Title: Homo sapiens H2AC12 – Histone H2A type 1-H [Q96KK5]

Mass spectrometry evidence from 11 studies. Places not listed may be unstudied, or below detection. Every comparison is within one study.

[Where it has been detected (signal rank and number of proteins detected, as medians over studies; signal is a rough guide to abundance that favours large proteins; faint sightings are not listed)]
- CD4+CCR6+ T cells; #5 of 5000 (1 study)
- bile duct; #6 of 880 (1 study)
- HSC-6 cells; #12 of 3200 (1 study)
- SCC-25 cells; #24 of 3300 (1 study)
- C-33 A cells; #160 of 1400 (1 study)
- MCF7-TR cells; #160 of 1300 (1 study)
- SiHa cells; #190 of 1400 (1 study)
- vagina (microbial community with Homo sapiens); #150 of 520 (1 study)
- lung; #3000 of 8800 (1 study)
- LN-229 cells; #1800 of 2900 (1 study)

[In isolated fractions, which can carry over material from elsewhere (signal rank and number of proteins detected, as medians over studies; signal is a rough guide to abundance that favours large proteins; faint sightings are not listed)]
- NCCIT cells, membranes; #3 of 3400 (1 study)
- appendix, lysosome-enriched fraction; #160 of 2100 (1 study)

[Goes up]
- differentiation day 1 (24 h) vs proliferating myoblasts (day -1) [immortalized human KM155C25 skeletal muscle satellite cells]: 1.6x (n=3)
- differentiation day 2 (48 h) vs proliferating myoblasts (day -1) [immortalized human KM155C25 skeletal muscle satellite cells]: 1.7x (n=3)
- differentiation day 3 (72 h) vs proliferating myoblasts (day -1) [immortalized human KM155C25 skeletal muscle satellite cells]: 1.4x (n=3)